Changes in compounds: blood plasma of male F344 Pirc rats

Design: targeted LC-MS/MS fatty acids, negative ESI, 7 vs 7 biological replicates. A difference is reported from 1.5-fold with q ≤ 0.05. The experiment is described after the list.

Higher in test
EPA — 7.9-fold, 7/7 agree, q=7e-10
Docosapentaenoic acid — 1.8-fold, 7/7 agree, q=0.0001

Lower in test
Dihomo-gamma-linolenic acid — 12-fold, 7/7 agree, q=2e-12
Arachidonic acid — 12-fold, 7/7 agree, q=1e-12
Mead acid — 5.7-fold, 7/7 agree, q=1e-09
Docosahexaenoic acid — 5.1-fold, 7/7 agree, q=9e-10
alpha-Linolenic acid — 4.2-fold, 7/7 agree, q=1e-06
FA 20:2 — 3.9-fold, 7/7 agree, q=2e-08
Eicosenoic acid — 3.5-fold, 7/7 agree, q=1e-05
Palmitoleic acid — 2.9-fold, 7/7 agree, q=7e-05
Oleic acid — 2.6-fold, 7/7 agree, q=1e-05
FA 17:1 — 2.2-fold, 7/7 agree, q=0.0002
Myristic acid — 2-fold, 7/7 agree, q=0.0001
Behenic acid — 1.7-fold, 7/7 agree, q=0.03

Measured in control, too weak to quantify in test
FA 22:4 — 7/7 replicates

The comparison: high-dose TP-252 vs control diet. TP-252 is a chemically stable form of eicosapentaenoic acid (EPA). Male F344 Pirc rats, which carry an Apc mutation and model familial adenomatous polyposis, were fed a high dose of TP-252 (3% EPA) or a control AIN-93G diet for 20 weeks. Plasma fatty acids were measured by targeted LC-MS/MS.

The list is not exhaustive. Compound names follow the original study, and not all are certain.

EPA rose about eightfold. Arachidonic acid and dihomo-gamma-linolenic acid fell more than tenfold, and 22:4 was not detected in the TP-252 group. The loss of n-6 fatty acids is stronger than at the lower TP-252 dose, consistent with EPA replacing them.